Tachioside

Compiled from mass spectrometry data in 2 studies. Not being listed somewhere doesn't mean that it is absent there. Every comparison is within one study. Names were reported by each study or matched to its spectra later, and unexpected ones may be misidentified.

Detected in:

mother bulb (Corydalis yanhusuo): 1 study
son bulb (Corydalis yanhusuo): 1 study
fruit (Prunus armeniaca): 1 study

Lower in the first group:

son bulbs of field-grown Corydalis yanhusuo; maturity period vs expansion period: 2.7× (n=3)

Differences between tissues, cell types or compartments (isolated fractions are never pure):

Corydalis yanhusuo; son bulb vs mother bulb, expansion period: 2.3× higher (n=3)